## Equus caballus ECM2, Extracellular matrix protein 2

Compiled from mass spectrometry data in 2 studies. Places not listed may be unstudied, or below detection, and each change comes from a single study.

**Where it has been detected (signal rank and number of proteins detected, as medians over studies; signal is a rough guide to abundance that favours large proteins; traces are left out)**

* articular cartilage  no. 610 of 3000 (1 study)
* common digital extensor tendon  no. 2400 of 3800 (1 study)

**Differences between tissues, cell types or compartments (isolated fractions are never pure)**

* Equus caballus | superficial digital flexor tendon vs common digital extensor tendon | 2x lower (n=19)